LysM and putative peptidoglycan-binding domain-containing protein 4 (Lysmd4) in Mus musculus

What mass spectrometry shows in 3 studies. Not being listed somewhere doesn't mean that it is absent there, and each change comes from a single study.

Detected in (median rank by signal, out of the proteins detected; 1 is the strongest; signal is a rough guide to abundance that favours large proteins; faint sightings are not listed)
• cardiac outflow tract | rank 2400 of 6200 (1 study)

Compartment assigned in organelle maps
• lysosome | E14TG2a cells

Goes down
• liver of mice | CDAHFD vs regular chow | 1.7x (n=6)